ZEAMMB73_Zm00001d032605 (Alpha-galactosidase), Zea mays [A0A1D6KS86]

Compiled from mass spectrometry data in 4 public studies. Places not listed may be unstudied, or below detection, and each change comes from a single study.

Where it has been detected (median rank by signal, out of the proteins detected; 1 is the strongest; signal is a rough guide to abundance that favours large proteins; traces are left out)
leaf: #470 of 1700 (1 study)
root (Zea mays with Herbaspirillum seropedicae): #410 of 1000 (1 study)
root: #1100 of 2200 (1 study)

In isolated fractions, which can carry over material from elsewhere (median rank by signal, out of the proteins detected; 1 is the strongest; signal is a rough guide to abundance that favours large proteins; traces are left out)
root apoplast, apoplastic fluid: #27 of 1200 (1 study)